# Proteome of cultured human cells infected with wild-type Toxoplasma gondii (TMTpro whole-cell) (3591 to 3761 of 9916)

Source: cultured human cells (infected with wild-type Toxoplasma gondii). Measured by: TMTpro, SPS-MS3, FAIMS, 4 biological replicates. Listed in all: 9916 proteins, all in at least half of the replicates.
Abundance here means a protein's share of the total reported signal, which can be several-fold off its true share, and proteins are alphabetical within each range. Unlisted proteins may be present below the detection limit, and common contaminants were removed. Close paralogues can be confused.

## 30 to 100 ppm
gene name	protein id	name	matched species
AGA	P20933	N(4)-(beta-N-acetylglucosaminyl)-L-asparaginase	Homo sapiens
ALG13	Q9NP73	UDP-N-acetylglucosamine transferase subunit ALG13	Homo sapiens
APC	P25054	Adenomatous polyposis coli protein	Homo sapiens
ARL8B	Q9NVJ2	ADP-ribosylation factor-like protein 8B	Homo sapiens
BICD2	Q8TD16	Protein bicaudal D homolog 2	Homo sapiens
BRD1	O95696	Bromodomain-containing protein 1	Homo sapiens
CACTIN	Q8WUQ7	Splicing factor Cactin	Homo sapiens
CAD	P27708	Multifunctional protein CAD	Homo sapiens
CARS2	Q9HA77	Probable cysteine--tRNA ligase, mitochondrial	Homo sapiens
CASK	O14936	Peripheral plasma membrane protein CASK	Homo sapiens
CAV1	Q03135	Caveolin-1	Homo sapiens
CBX2	Q14781	Chromobox protein homolog 2	Homo sapiens
CC2D1A	Q6P1N0	Coiled-coil and C2 domain-containing protein 1A	Homo sapiens
CCNT1	O60563	Cyclin-T1	Homo sapiens
CDC27	P30260	Cell division cycle protein 27 homolog	Homo sapiens
CETN2	P41208	Centrin-2	Homo sapiens
CHDH	Q8NE62	Choline dehydrogenase, mitochondrial	Homo sapiens
CIAPIN1	Q6FI81	Anamorsin	Homo sapiens
CLASP1	Q7Z460	CLIP-associating protein 1	Homo sapiens
CLCC1	Q96S66	Chloride channel CLIC-like protein 1	Homo sapiens
COBL	O75128	Protein cordon-bleu	Homo sapiens
COQ5	Q5HYK3	2-methoxy-6-polyprenyl-1,4-benzoquinol methylase, mitochondrial	Homo sapiens
CTSL	P07711	Procathepsin L	Homo sapiens
CYB5R1	Q9UHQ9	NADH-cytochrome b5 reductase 1	Homo sapiens
DAG1	Q14118	Dystroglycan 1	Homo sapiens
DBNL	Q9UJU6	Drebrin-like protein	Homo sapiens
DIMT1	Q9UNQ2	Dimethyladenosine transferase	Homo sapiens
DNASE2	O00115	Deoxyribonuclease-2-alpha	Homo sapiens
EMC10	Q5UCC4	ER membrane protein complex subunit 10	Homo sapiens
ENDOG	Q14249	Endonuclease G, mitochondrial	Homo sapiens
ERCC3	P19447	General transcription and DNA repair factor IIH helicase/translocase subunit XPB	Homo sapiens
FOXRED1	Q96CU9	FAD-dependent oxidoreductase domain-containing protein 1	Homo sapiens
FXR2	P51116	RNA-binding protein FXR2	Homo sapiens
GEMIN5	Q8TEQ6	Gem-associated protein 5	Homo sapiens
GLB1	P16278	Beta-galactosidase	Homo sapiens
GLS	O94925	Glutaminase kidney isoform, mitochondrial	Homo sapiens
GOLGA1	Q92805	Golgin subfamily A member 1	Homo sapiens
GOLM1	Q8NBJ4	Golgi membrane protein 1	Homo sapiens
GPKOW	Q92917	G-patch domain and KOW motifs-containing protein	Homo sapiens
GRN	P28799	Progranulin	Homo sapiens
GTPBP1	O00178	GTP-binding protein 1	Homo sapiens
HMG20B	Q9P0W2	SWI/SNF-related matrix-associated actin-dependent regulator of chromatin subfamily E member 1-related	Homo sapiens
IRF2BP2	Q7Z5L9	Interferon regulatory factor 2-binding protein 2	Homo sapiens
KAT6A	Q92794	Histone acetyltransferase KAT6A	Homo sapiens
KIF2A	O00139	Kinesin-like protein KIF2A	Homo sapiens
LIN7C	Q9NUP9	Protein lin-7 homolog C	Homo sapiens
LRRC47	Q8N1G4	Leucine-rich repeat-containing protein 47	Homo sapiens
LSM4	Q9Y4Z0	U6 snRNA-associated Sm-like protein LSm4	Homo sapiens
LUC7L3	O95232	Luc7-like protein 3	Homo sapiens
M6PR	P20645	Cation-dependent mannose-6-phosphate receptor	Homo sapiens
MAGED2	Q9UNF1	Melanoma-associated antigen D2	Homo sapiens
MAIP1	Q8WWC4	m-AAA protease-interacting protein 1, mitochondrial	Homo sapiens
MAZ	P56270	Myc-associated zinc finger protein	Homo sapiens
MMTAG2	Q9BU76	Multiple myeloma tumor-associated protein 2	Homo sapiens
MPDZ	O75970	Multiple PDZ domain protein	Homo sapiens
MRPL27	Q9P0M9	Large ribosomal subunit protein bL27m	Homo sapiens
MRPL35	Q9NZE8	Large ribosomal subunit protein bL35m	Homo sapiens
MRPS12	O15235	Small ribosomal subunit protein uS12m	Homo sapiens
MTCL1	Q9Y4B5	Microtubule cross-linking factor 1	Homo sapiens
NAA10	P41227	N-alpha-acetyltransferase 10	Homo sapiens
NFRKB	Q6P4R8	Nuclear factor related to kappa-B-binding protein	Homo sapiens
NKAP	Q8N5F7	NF-kappa-B-activating protein	Homo sapiens
NOL9	Q5SY16	Polynucleotide 5'-hydroxyl-kinase NOL9	Homo sapiens
NUMB	P49757	Protein numb homolog	Homo sapiens
ODF2	Q5BJF6	Outer dense fiber protein 2	Homo sapiens
OLFM1	Q99784	Noelin	Homo sapiens
P3H3	Q8IVL6	Prolyl 3-hydroxylase 3	Homo sapiens
PALLD	Q8WX93	Palladin	Homo sapiens
PAPSS2	O95340	Bifunctional 3'-phosphoadenosine 5'-phosphosulfate synthase 2	Homo sapiens
PBXIP1	Q96AQ6	Pre-B-cell leukemia transcription factor-interacting protein 1	Homo sapiens
PCBD2	Q9H0N5	Pterin-4-alpha-carbinolamine dehydratase 2	Homo sapiens
PCSK1	P29120	Neuroendocrine convertase 1	Homo sapiens
PEPD	P12955	Xaa-Pro dipeptidase	Homo sapiens
POLA1	P09884	DNA polymerase alpha catalytic subunit	Homo sapiens
POLR1B	Q9H9Y6	DNA-directed RNA polymerase I subunit RPA2	Homo sapiens
POLR2L	P62875	DNA-directed RNA polymerases I, II, and III subunit RPABC5	Homo sapiens
POM121C	A8CG34	Nuclear envelope pore membrane protein POM 121C	Homo sapiens
PRXL2A	Q9BRX8	Peroxiredoxin-like 2A	Homo sapiens
PTGFRN	Q9P2B2	Prostaglandin F2 receptor negative regulator	Homo sapiens
PUM1	Q14671	Pumilio homolog 1	Homo sapiens
RAB9A	P51151	Ras-related protein Rab-9A	Homo sapiens
RABL3	Q5HYI8	Rab-like protein 3	Homo sapiens
RHEB	Q15382	GTP-binding protein Rheb	Homo sapiens
RPA3	P35244	Replication protein A 14 kDa subunit	Homo sapiens
RPP38	P78345	Ribonuclease P protein subunit p38	Homo sapiens
RPS28	P62857	Small ribosomal subunit protein eS28	Homo sapiens
RREB1	Q92766	Ras-responsive element-binding protein 1	Homo sapiens
RTN4IP1	Q8WWV3	NAD(P)H oxidoreductase RTN4IP1, mitochondrial	Homo sapiens
SEC23A	Q15436	Protein transport protein Sec23A	Homo sapiens
SERPINB6	P35237	Serpin B6	Homo sapiens
SF3B5	Q9BWJ5	Splicing factor 3B subunit 5	Homo sapiens
SH3GLB2	Q9NR46	Endophilin-B2	Homo sapiens
SHC1	P29353	SHC-transforming protein 1	Homo sapiens
SNTB2	Q13425	Beta-2-syntrophin	Homo sapiens
SNX3	O60493	Sorting nexin-3	Homo sapiens
SRI	P30626	Sorcin	Homo sapiens
STK26	Q9P289	Serine/threonine-protein kinase 26	Homo sapiens
STX5	Q13190	Syntaxin-5	Homo sapiens
TACO1	Q9BSH4	Translational activator of cytochrome c oxidase 1	Homo sapiens
TGGT1_201630B	S7WB62	Protein phosphatase 2C domain-containing protein	Toxoplasma gondii
TGGT1_201700	A0A125YTV7	WD domain, G-beta repeat-containing protein	Toxoplasma gondii
TGGT1_202890	S7UUR3	Uncharacterized protein	Toxoplasma gondii
TGGT1_203810	S7WA56	Kelch repeat-containing protein	Toxoplasma gondii
TGGT1_209250	S7UJD0	Transmembrane protein	Toxoplasma gondii
TGGT1_211640	S7VTD9	Transmembrane protein	Toxoplasma gondii
TGGT1_216120	S7W0L8	Uncharacterized protein	Toxoplasma gondii
TGGT1_217400	S7V1H1	Transmembrane protein	Toxoplasma gondii
TGGT1_217430	S7WHL0	Protease inhibitor PI1	Toxoplasma gondii
TGGT1_220450	S7UH82	ribonuclease H	Toxoplasma gondii
TGGT1_224660	S7W562	Transcription factor s-ii (Tfiis), central domain-containing protein	Toxoplasma gondii
TGGT1_226570	A0A125YGY8	Uncharacterized protein	Toxoplasma gondii
TGGT1_227450	S7UXE1	Hydrolase, NUDIX family protein	Toxoplasma gondii
TGGT1_229630	S7V372	non-specific serine/threonine protein kinase	Toxoplasma gondii
TGGT1_230690	S7V2T5	phosphatidate phosphatase	Toxoplasma gondii
TGGT1_231160	S7WIF1	Uncharacterized protein	Toxoplasma gondii
TGGT1_236080	S7VZM2	Replication factor-a protein 1 (Rpa1) subfamily protein	Toxoplasma gondii
TGGT1_237015	S7UR36	Transmembrane protein	Toxoplasma gondii
TGGT1_237280	S7UQ40	TLD protein	Toxoplasma gondii
TGGT1_240070	A0A125YPT7	RNA recognition motif-containing protein	Toxoplasma gondii
TGGT1_244380	S7VMZ6	Splicing factor Cactin	Toxoplasma gondii
TGGT1_244470	S7VTU9	Uncharacterized protein	Toxoplasma gondii
TGGT1_248130	S7WHB8	Uncharacterized protein	Toxoplasma gondii
TGGT1_248940	S7V0I2	Zinc knuckle protein	Toxoplasma gondii
TGGT1_250880	S7V031	adenosine kinase	Toxoplasma gondii
TGGT1_253700	S7UMU8	Transporter, major facilitator family protein	Toxoplasma gondii
TGGT1_255660	S7V2I3	EF hand domain-containing protein	Toxoplasma gondii
TGGT1_257310	S7UYZ6	CS domain-containing protein	Toxoplasma gondii
TGGT1_257730	S7WF72	Methionine aminopeptidase	Toxoplasma gondii
TGGT1_258080	S7UYK8	TATA element modulatory factor 1 TATA binding domain-containing protein	Toxoplasma gondii
TGGT1_259200B	S7WEL3	Na+/H+ exchanger NHE1	Toxoplasma gondii
TGGT1_263220	S7UXZ3	Rhoptry kinase family protein ROP21	Toxoplasma gondii
TGGT1_267100	S7VVP7	Protein phosphatase 2C domain-containing protein	Toxoplasma gondii
TGGT1_270540	S7V4A6	Trm112p family domain-containing protein	Toxoplasma gondii
TGGT1_274070	S7WJZ3	ThiF family protein	Toxoplasma gondii
TGGT1_275350	S7UQW4	TBC domain-containing protein	Toxoplasma gondii
TGGT1_275490	S7UQM6	Uncharacterized protein	Toxoplasma gondii
TGGT1_276180	S7W2P2	Histone acetyltransferase TAF1/250	Toxoplasma gondii
TGGT1_280660	S7UUN0	HECT-domain (Ubiquitin-transferase) domain-containing protein	Toxoplasma gondii
TGGT1_281990	S7UW84	nicotinamidase	Toxoplasma gondii
TGGT1_285200	S7UNR5	Cleavage and polyadenylation specifity factor protein	Toxoplasma gondii
TGGT1_288740	S7UQK9	asparaginase	Toxoplasma gondii
TGGT1_288800	S7VY97	Endonuclease/exonuclease/phosphatase family protein	Toxoplasma gondii
TGGT1_288910	A0A125YHD5	DUF866 domain-containing protein	Toxoplasma gondii
TGGT1_289560	A0A125YFB1	Nuclear cap-binding protein subunit 2	Toxoplasma gondii
TGGT1_289570	S7VXP5	Phosphatidylinositol transfer protein	Toxoplasma gondii
TGGT1_291630	S7VXG3	Uncharacterized protein	Toxoplasma gondii
TGGT1_293170	A0A125YHL2	Uncharacterized protein	Toxoplasma gondii
TGGT1_293710	A0A125YUP5	Zn-finger in Ran binding protein and others domain-containing protein	Toxoplasma gondii
TGGT1_294280	A0A125YKM0	HECT-type E3 ubiquitin transferase	Toxoplasma gondii
TGGT1_294630	S7VXH6	PH domain-containing protein	Toxoplasma gondii
TGGT1_295040	A0A125YVL7	HEAT repeat-containing protein	Toxoplasma gondii
TGGT1_304500	A0A125YXJ2	Transmembrane protein	Toxoplasma gondii
TGGT1_306910	S7USY0	Proteasome non-ATPase 26S subunit	Toxoplasma gondii
TGGT1_309265	S7USU2	Oxidoreductase, short chain dehydrogenase/reductase family protein	Toxoplasma gondii
TGGT1_310000	S7UTA7	Putative membrane protein	Toxoplasma gondii
TGGT1_311220	S7W8U8	Sulfite exporter TauE/SafE protein	Toxoplasma gondii
TGGT1_313480	S7W850	Uncharacterized protein	Toxoplasma gondii
TGGT1_315740	S7UMC2	SAG-related sequence SRS54	Toxoplasma gondii
TGGT1_316140	A0A125YU07	Reactive oxygen species modulator 1	Toxoplasma gondii
TMED9	Q9BVK6	Transmembrane emp24 domain-containing protein 9	Homo sapiens
TMEM201	Q5SNT2	Transmembrane protein 201	Homo sapiens
TOP3A	Q13472	DNA topoisomerase 3-alpha	Homo sapiens
TRIM25	Q14258	E3 ubiquitin/ISG15 ligase TRIM25	Homo sapiens
TRRAP	Q9Y4A5	Transformation/transcription domain-associated protein	Homo sapiens
TUSC3	Q13454	Dolichyl-diphosphooligosaccharide--protein glycosyltransferase subunit TUSC3	Homo sapiens
TXNL1	O43396	Thioredoxin-like protein 1	Homo sapiens
VRK1	Q99986	Serine/threonine-protein kinase VRK1	Homo sapiens
WAPL	Q7Z5K2	Wings apart-like protein homolog	Homo sapiens
YES1	P07947	Tyrosine-protein kinase Yes	Homo sapiens
YWHAH	Q04917	14-3-3 protein eta	Homo sapiens
ZNF384	Q8TF68	Zinc finger protein 384	Homo sapiens